Caenorhabditis elegans CELE_W10G11.19 (DUF4105 domain-containing protein) [O44923]

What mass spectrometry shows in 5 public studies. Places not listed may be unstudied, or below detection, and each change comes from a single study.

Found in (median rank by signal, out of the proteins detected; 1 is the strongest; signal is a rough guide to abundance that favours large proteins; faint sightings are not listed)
- whole organism — #2800 of 4500 (2 studies, 2300 to 3300)
- whole body — #3300 of 4900 (2 studies, 3200 to 3300)

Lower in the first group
- insoluble protein aggregates from Caenorhabditis elegans | day 6 vs day 0, wild type | quantified only in wt D0 (n=3)
- whole adult Caenorhabditis elegans worms fed E. coli HT115 | ncl-1 RNAi vs control RNAi at adult day 6 | 1.8-fold (n=5)
- whole adult Caenorhabditis elegans worms fed E. coli HT115 | ncl-1 RNAi vs control RNAi at adult day 12 | 1.7-fold (n=5)
- whole adult Caenorhabditis elegans worms fed E. coli HT115 | adult day 12 vs adult day 2, both control RNAi | 1.9-fold (n=5)